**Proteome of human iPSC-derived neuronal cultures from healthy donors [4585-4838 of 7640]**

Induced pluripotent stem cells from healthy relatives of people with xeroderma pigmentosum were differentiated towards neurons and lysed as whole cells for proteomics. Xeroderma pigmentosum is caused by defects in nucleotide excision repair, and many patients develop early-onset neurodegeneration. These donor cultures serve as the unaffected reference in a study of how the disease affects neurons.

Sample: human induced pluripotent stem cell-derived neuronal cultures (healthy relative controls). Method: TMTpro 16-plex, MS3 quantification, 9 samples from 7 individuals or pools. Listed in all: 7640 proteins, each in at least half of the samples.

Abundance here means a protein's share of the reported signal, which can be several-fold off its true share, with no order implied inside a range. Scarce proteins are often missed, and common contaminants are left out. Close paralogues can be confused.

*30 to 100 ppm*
ADAP1 – Arf-GAP with dual PH domain-containing protein 1 [O75689]
ADNP2 – Activity-dependent neuroprotector homeobox protein 2 [Q6IQ32]
AGPAT3 – 1-acyl-sn-glycerol-3-phosphate acyltransferase gamma [Q9NRZ7]
AGPAT5 – 1-acyl-sn-glycerol-3-phosphate acyltransferase epsilon [Q9NUQ2]
ANO8 – Anoctamin-8 [Q9HCE9]
APC2 – Adenomatous polyposis coli protein 2 [O95996]
ARAF – Serine/threonine-protein kinase A-Raf [P10398]
ARHGEF6 – Rho guanine nucleotide exchange factor 6 [Q15052]
ARID3B – AT-rich interactive domain-containing protein 3B [Q8IVW6]
ARMCX1 – Armadillo repeat-containing X-linked protein 1 [Q9P291]
ARPP19 – cAMP-regulated phosphoprotein 19 [P56211]
ARRB1 – Beta-arrestin-1 [P49407]
ASF1A – Histone chaperone ASF1A [Q9Y294]
ATG5 – Autophagy protein 5 [Q9H1Y0]
ATP5F1E – ATP synthase F(1) complex subunit epsilon, mitochondrial [P56381]
ATP5MJ – ATP synthase F(0) complex subunit j, mitochondrial [P56378]
ATXN7L3B – Ataxin-7-like protein 3B [Q96GX2]
BAP1 – Ubiquitin carboxyl-terminal hydrolase BAP1 [Q92560]
BBX – HMG box transcription factor BBX [Q8WY36]
BCKDK – Branched-chain alpha-ketoacid dehydrogenase kinase [O14874]
BCL2L1 – Bcl-2-like protein 1 [Q07817]
BCL9L – B-cell CLL/lymphoma 9-like protein [Q86UU0]
BECN1 – Beclin-1 [Q14457]
BEND5 – BEN domain-containing protein 5 [Q7L4P6]
BORCS7 – BLOC-1-related complex subunit 7 [Q96B45]
C17orf75 – Protein Njmu-R1 [Q9HAS0]
C19orf47 – Uncharacterized protein C19orf47 [Q8N9M1]
CAMKK2 – Calcium/calmodulin-dependent protein kinase kinase 2 [Q96RR4]
CAPN7 – Calpain-7 [Q9Y6W3]
CARS2 – Probable cysteine--tRNA ligase, mitochondrial [Q9HA77]
CASKIN1 – Caskin-1 [Q8WXD9]
CCDC51 – Mitochondrial potassium channel [Q96ER9]
CCNL1 – Cyclin-L1 [Q9UK58]
CD63 – CD63 antigen [P08962]
CD99L2 – CD99 antigen-like protein 2 [Q8TCZ2]
CDC123 – Translation initiation factor eIF2 assembly protein [O75794]
CDIPT – CDP-diacylglycerol--inositol 3-phosphatidyltransferase [O14735]
CDK7 – Cyclin-dependent kinase 7 [P50613]
CENPH – Centromere protein H [Q9H3R5]
CFAP36 – Cilia- and flagella-associated protein 36 [Q96G28]
CHMP3 – Charged multivesicular body protein 3 [Q9Y3E7]
CKMT1A – Creatine kinase U-type, mitochondrial [P12532]
CLCN7 – H(+)/Cl(-) exchange transporter 7 [P51798]
CLK3 – Dual specificity protein kinase CLK3 [P49761]
CNTNAP1 – Contactin-associated protein 1 [P78357]
COMMD10 – COMM domain-containing protein 10 [Q9Y6G5]
COMMD5 – COMM domain-containing protein 5 [Q9GZQ3]
CREB1 – Cyclic AMP-responsive element-binding protein 1 [P16220]
CSNK1E – Casein kinase I isoform epsilon [P49674]
CYB5R4 – Cytochrome b5 reductase 4 [Q7L1T6]
CYLD – Ubiquitin carboxyl-terminal hydrolase CYLD [Q9NQC7]
CYTH2 – Cytohesin-2 [Q99418]
DAXX – Death domain-associated protein 6 [Q9UER7]
DCAF5 – DDB1- and CUL4-associated factor 5 [Q96JK2]
DDX49 – Probable ATP-dependent RNA helicase DDX49 [Q9Y6V7]
DDX55 – ATP-dependent RNA helicase DDX55 [Q8NHQ9]
DENND2A – DENN domain-containing protein 2A [Q9ULE3]
DENND4C – DENN domain-containing protein 4C [Q5VZ89]
DERPC – Decreased expression in renal and prostate cancer protein [P0CG12]
DGCR8 – Microprocessor complex subunit DGCR8 [Q8WYQ5]
DNAAF2 – Protein kintoun [Q9NVR5]
DNAJC17 – DnaJ homolog subfamily C member 17 [Q9NVM6]
DROSHA – Ribonuclease 3 [Q9NRR4]
DSN1 – Kinetochore-associated protein DSN1 homolog [Q9H410]
DUS2 – tRNA-dihydrouridine(20) synthase [NAD(P)+]-like [Q9NX74]
EARS2 – Nondiscriminating glutamyl-tRNA synthetase EARS2, mitochondrial [Q5JPH6]
EBF3 – Transcription factor COE3 [Q9H4W6]
EFR3B – Protein EFR3 homolog B [Q9Y2G0]
EHD3 – EH domain-containing protein 3 [Q9NZN3]
EIF2AK3 – Eukaryotic translation initiation factor 2-alpha kinase 3 [Q9NZJ5]
EIF2D – Eukaryotic translation initiation factor 2D [P41214]
ELP6 – Elongator complex protein 6 [Q0PNE2]
EPHB3 – Ephrin type-B receptor 3 [P54753]
EPN2 – Epsin-2 [O95208]
ERBB2 – Receptor tyrosine-protein kinase erbB-2 [P04626]
ERBB4 – Receptor tyrosine-protein kinase erbB-4 [Q15303]
ERCC3 – General transcription and DNA repair factor IIH helicase/translocase subunit XPB [P19447]
ERG28 – Ergosterol biosynthetic protein 28 homolog [Q9UKR5]
ERGIC3 – Endoplasmic reticulum-Golgi intermediate compartment protein 3 [Q9Y282]
EXOSC1 – Exosome complex component CSL4 [Q9Y3B2]
FAHD2A – Oxaloacetate tautomerase FAHD2A, mitochondrial [Q96GK7]
FAM118A – Protein FAM118A [Q9NWS6]
FBXO7 – F-box only protein 7 [Q9Y3I1]
FEZ1 – Fasciculation and elongation protein zeta-1 [Q99689]
FMC1 – Protein FMC1 homolog [Q96HJ9]
FOXO3 – Forkhead box protein O3 [O43524]
FRMD5 – FERM domain-containing protein 5 [Q7Z6J6]
FRY – Protein furry homolog [Q5TBA9]
GAD1 – Glutamate decarboxylase 1 [Q99259]
GCA – Grancalcin [P28676]
GCFC2 – Intron Large complex component GCFC2 [P16383]
GEMIN2 – Gem-associated protein 2 [O14893]
GMDS – GDP-mannose 4,6 dehydratase [O60547]
GPR89B – Golgi pH regulator B [P0CG08]
GTF2A2 – Transcription initiation factor IIA subunit 2 [P52657]
GUCY1B1 – Guanylate cyclase soluble subunit beta-1 [Q02153]
H2BC20P – Putative histone H2B type 2-C [Q6DN03]
HAX1 – HCLS1-associated protein X-1 [O00165]
HEATR5A – HEAT repeat-containing protein 5A [Q86XA9]
HEMK2 – Methyltransferase HEMK2 [Q9Y5N5]
IFT25 – Intraflagellar transport protein 25 homolog [Q9Y547]
IFT80 – Intraflagellar transport protein 80 homolog [Q9P2H3]
IGLON5 – IgLON family member 5 [A6NGN9]
IMPACT – Protein IMPACT [Q9P2X3]
INTS9 – Integrator complex subunit 9 [Q9NV88]
ISCA2 – Iron-sulfur cluster assembly 2 homolog, mitochondrial [Q86U28]
ISG20L2 – Interferon-stimulated 20 kDa exonuclease-like 2 [Q9H9L3]
JAM2 – Junctional adhesion molecule B [P57087]
KCTD12 – BTB/POZ domain-containing protein KCTD12 [Q96CX2]
KDM2A – Lysine-specific demethylase 2A [Q9Y2K7]
KDSR – 3-ketodihydrosphingosine reductase [Q06136]
KIAA0930 – Uncharacterized protein KIAA0930 [Q6ICG6]
KLHL22 – Kelch-like protein 22 [Q53GT1]
LINGO1 – Leucine-rich repeat and immunoglobulin-like domain-containing nogo receptor-interacting protein 1 [Q96FE5]
LIX1L – LIX1-like protein [Q8IVB5]
LPCAT3 – Lysophospholipid acyltransferase 5 [Q6P1A2]
LRIF1 – Ligand-dependent nuclear receptor-interacting factor 1 [Q5T3J3]
MAEA – E3 ubiquitin-protein transferase MAEA [Q7L5Y9]
MALT1 – Mucosa-associated lymphoid tissue lymphoma translocation protein 1 [Q9UDY8]
MBLAC2 – Acyl-coenzyme A thioesterase MBLAC2 [Q68D91]
MED18 – Mediator of RNA polymerase II transcription subunit 18 [Q9BUE0]
MED6 – Mediator of RNA polymerase II transcription subunit 6 [O75586]
MFF – Mitochondrial fission factor [Q9GZY8]
MIB1 – E3 ubiquitin-protein ligase MIB1 [Q86YT6]
MICU1 – Calcium uptake protein 1, mitochondrial [Q9BPX6]
MINK1 – Misshapen-like kinase 1 [Q8N4C8]
MLLT1 – Protein ENL [Q03111]
MLYCD – Malonyl-CoA decarboxylase, mitochondrial [O95822]
MPC2 – Mitochondrial pyruvate carrier 2 [O95563]
MPHOSPH6 – M-phase phosphoprotein 6 [Q99547]
MPP3 – MAGUK p55 subfamily member 3 [Q13368]
MRPL21 – Large ribosomal subunit protein bL21m [Q7Z2W9]
MRPL27 – Large ribosomal subunit protein bL27m [Q9P0M9]
MRPL53 – Large ribosomal subunit protein mL53 [Q96EL3]
MRPS10 – Small ribosomal subunit protein uS10m [P82664]
MRRF – Ribosome-recycling factor, mitochondrial [Q96E11]
MSL1 – Male-specific lethal 1 homolog [Q68DK7]
MYO9A – Unconventional myosin-IXa [B2RTY4]
NAA30 – N-alpha-acetyltransferase 30 [Q147X3]
NADSYN1 – Glutamine-dependent NAD(+) synthetase [Q6IA69]
NAPRT – Nicotinate phosphoribosyltransferase [Q6XQN6]
NCKIPSD – NCK-interacting protein with SH3 domain [Q9NZQ3]
NDUFAF3 – NADH dehydrogenase [ubiquinone] 1 alpha subcomplex assembly factor 3 [Q9BU61]
NDUFB6 – NADH dehydrogenase [ubiquinone] 1 beta subcomplex subunit 6 [O95139]
NDUFC1 – NADH dehydrogenase [ubiquinone] 1 subunit C1, mitochondrial [O43677]
NHSL1 – NHS-like protein 1 [Q5SYE7]
NLE1 – Notchless protein homolog 1 [Q9NVX2]
NOC4L – Nucleolar complex protein 4 homolog [Q9BVI4]
NQO2 – Ribosyldihydronicotinamide dehydrogenase [quinone] [P16083]
NR2F6 – Nuclear receptor subfamily 2 group F member 6 [P10588]
NSMCE4A – Non-structural maintenance of chromosomes element 4 homolog A [Q9NXX6]
NT5DC1 – 5'-nucleotidase domain-containing protein 1 [Q5TFE4]
OSBPL3 – Oxysterol-binding protein-related protein 3 [Q9H4L5]
OTUD4 – OTU domain-containing protein 4 [Q01804]
P3H1 – Prolyl 3-hydroxylase 1 [Q32P28]
PAAF1 – Proteasomal ATPase-associated factor 1 [Q9BRP4]
PALD1 – Paladin [Q9ULE6]
PCLO – Protein piccolo [Q9Y6V0]
PDE6D – Retinal rod rhodopsin-sensitive cGMP 3',5'-cyclic phosphodiesterase subunit delta [O43924]
PEF1 – Peflin [Q9UBV8]
PHC1 – Polyhomeotic-like protein 1 [P78364]
PHF21B – PHD finger protein 21B [Q96EK2]
PHF23 – PHD finger protein 23 [Q9BUL5]
PIAS1 – E3 SUMO-protein ligase PIAS1 [O75925]
PKIA – cAMP-dependent protein kinase inhibitor alpha [P61925]
PLEKHO1 – Pleckstrin homology domain-containing family O member 1 [Q53GL0]
PNMA8A – Paraneoplastic antigen-like protein 8A [Q86V59]
POLR1G – DNA-directed RNA polymerase I subunit RPA34 [O15446]
POLR2D – DNA-directed RNA polymerase II subunit RPB4 [O15514]
POLR3B – DNA-directed RNA polymerase III subunit RPC2 [Q9NW08]
PPFIA2 – Liprin-alpha-2 [O75334]
PPP4R3B – Serine/threonine-protein phosphatase 4 regulatory subunit 3B [Q5MIZ7]
PRMT9 – Protein arginine N-methyltransferase 9 [Q6P2P2]
PRSS23 – Serine protease 23 [O95084]
PSTPIP2 – Proline-serine-threonine phosphatase-interacting protein 2 [Q9H939]
PTPN2 – Tyrosine-protein phosphatase non-receptor type 2 [P17706]
PTPRG – Receptor-type tyrosine-protein phosphatase gamma [P23470]
RALB – Ras-related protein Ral-B [P11234]
RANBP10 – Ran-binding protein 10 [Q6VN20]
RASA2 – Ras GTPase-activating protein 2 [Q15283]
RBFOX2 – RNA binding protein fox-1 homolog 2 [O43251]
RCL1 – RNA 3'-terminal phosphate cyclase-like protein [Q9Y2P8]
REXO2 – Oligoribonuclease, mitochondrial [Q9Y3B8]
RFX3 – Transcription factor RFX3 [P48380]
RFX4 – Transcription factor RFX4 [Q33E94]
RLF – Zinc finger protein Rlf [Q13129]
RSL24D1 – Probable ribosome biogenesis protein RLP24 [Q9UHA3]
RXRB – Retinoic acid receptor RXR-beta [P28702]
SAR1B – Small COPII coat GTPase SAR1B [Q9Y6B6]
SCN3B – Sodium channel regulatory subunit beta-3 [Q9NY72]
SDC1 – Syndecan-1 [P18827]
SDHAF4 – Succinate dehydrogenase assembly factor 4, mitochondrial [Q5VUM1]
SEC61A1 – Protein transport protein Sec61 subunit alpha isoform 1 [P61619]
SELENOS – Selenoprotein S [Q9BQE4]
SFRP2 – Secreted frizzled-related protein 2 [Q96HF1]
SHMT1 – Serine hydroxymethyltransferase, cytosolic [P34896]
SIKE1 – Suppressor of IKBKE 1 [Q9BRV8]
SLC12A7 – Solute carrier family 12 member 7 [Q9Y666]
SLC25A10 – Mitochondrial dicarboxylate carrier [Q9UBX3]
SLC27A1 – Long-chain fatty acid transport protein 1 [Q6PCB7]
SLC30A5 – Proton-coupled zinc antiporter SLC30A5 [Q8TAD4]
SLC32A1 – Vesicular inhibitory amino acid transporter [Q9H598]
SLC39A7 – Zinc transporter SLC39A7 [Q92504]
SLC41A3 – Solute carrier family 41 member 3 [Q96GZ6]
SMAD2 – Mothers against decapentaplegic homolog 2 [Q15796]
SMAD5 – Mothers against decapentaplegic homolog 5 [Q99717]
SNIP1 – Smad nuclear-interacting protein 1 [Q8TAD8]
SNRPD1 – Small nuclear ribonucleoprotein Sm D1 [P62314]
SNX15 – Sorting nexin-15 [Q9NRS6]
SOX5 – Transcription factor SOX-5 [P35711]
SP2 – Transcription factor Sp2 [Q02086]
SRSF10 – Serine/arginine-rich splicing factor 10 [O75494]
SRSF2 – Serine/arginine-rich splicing factor 2 [Q01130]
SS18L1 – Calcium-responsive transactivator [O75177]
STAT2 – Signal transducer and activator of transcription 2 [P52630]
STK24 – Serine/threonine-protein kinase 24 [Q9Y6E0]
STK25 – Serine/threonine-protein kinase 25 [O00506]
STRADA – STE20-related kinase adapter protein alpha [Q7RTN6]
SUPT4H1 – Transcription elongation factor SPT4 [P63272]
SZRD1 – SUZ RNA-binding domain-containing [Q7Z422]
TAMM41 – Phosphatidate cytidylyltransferase, mitochondrial [Q96BW9]
TAX1BP1 – Tax1-binding protein 1 [Q86VP1]
TH – Tyrosine 3-monooxygenase [P07101]
TIAM1 – Rho guanine nucleotide exchange factor TIAM1 [Q13009]
TIGD1 – Tigger transposable element-derived protein 1 [Q96MW7]
TIMM9 – Mitochondrial import inner membrane translocase subunit Tim9 [Q9Y5J7]
TLK1 – Serine/threonine-protein kinase tousled-like 1 [Q9UKI8]
TMBIM6 – Bax inhibitor 1 [P55061]
TMCC1 – Transmembrane and coiled-coil domains protein 1 [O94876]
TMEM126A – Transmembrane protein 126A [Q9H061]
TMEM163 – Transmembrane protein 163 [Q8TC26]
TMEM167A – Protein kish-A [Q8TBQ9]
TMX2 – Thioredoxin-related transmembrane protein 2 [Q9Y320]
TNFRSF10B – Tumor necrosis factor receptor superfamily member 10B [O14763]
TNRC6C – Trinucleotide repeat-containing gene 6C protein [Q9HCJ0]
TRAF3IP1 – TRAF3-interacting protein 1 [Q8TDR0]
TRPT1 – tRNA 2'-phosphotransferase 1 [Q86TN4]
TSPYL1 – Testis-specific Y-encoded-like protein 1 [Q9H0U9]
TTC38 – Tetratricopeptide repeat protein 38 [Q5R3I4]
TTL – Tubulin--tyrosine ligase [Q8NG68]
TUT1 – Speckle targeted PIP5K1A-regulated poly(A) polymerase [Q9H6E5]
UTP3 – Something about silencing protein 10 [Q9NQZ2]
VARS2 – Valine--tRNA ligase, mitochondrial [Q5ST30]
VTI1B – Vesicle transport through interaction with t-SNAREs homolog 1B [Q9UEU0]
WARS2 – Tryptophan--tRNA ligase, mitochondrial [Q9UGM6]
WDR45B – WD repeat domain phosphoinositide-interacting protein 3 [Q5MNZ6]
YARS2 – Tyrosine--tRNA ligase, mitochondrial [Q9Y2Z4]
ZCCHC17 – Zinc finger CCHC domain-containing protein 17 [Q9NP64]
ZFPL1 – Zinc finger protein-like 1 [O95159]
ZKSCAN8 – Zinc finger protein with KRAB and SCAN domains 8 [Q15776]
ZNF316 – Zinc finger protein 316 [A6NFI3]
ZNF358 – Zinc finger protein 358 [Q9NW07]
ZNF579 – Zinc finger protein 579 [Q8NAF0]
ZNF8 – Zinc finger protein 8 [P17098]